Homo sapiens DKFZp781L0540, Uncharacterized protein DKFZp781L0540

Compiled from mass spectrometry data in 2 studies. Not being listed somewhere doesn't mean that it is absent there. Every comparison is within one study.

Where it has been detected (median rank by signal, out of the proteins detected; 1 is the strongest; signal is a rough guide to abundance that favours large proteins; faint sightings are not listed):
* MAST109 cells; no. 690 of 8700 (1 study)
* Mast97 cells; no. 710 of 8700 (1 study)
* SEM cells; no. 700 of 8100 (1 study)
* KCNR cells; no. 820 of 8700 (1 study)